integrin alpha-4 isoform X2 (ITGA4) in Sus scrofa

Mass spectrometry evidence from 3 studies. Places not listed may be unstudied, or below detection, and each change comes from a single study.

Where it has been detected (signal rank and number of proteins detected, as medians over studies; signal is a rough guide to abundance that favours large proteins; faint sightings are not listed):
• lung lower lobe: rank 1800 of 3200 (1 study)
• lung upper lobe: rank 1900 of 2900 (1 study)
• lung: rank 3000 of 4600 (1 study)
• lung: rank 4000 of 6100 (1 study)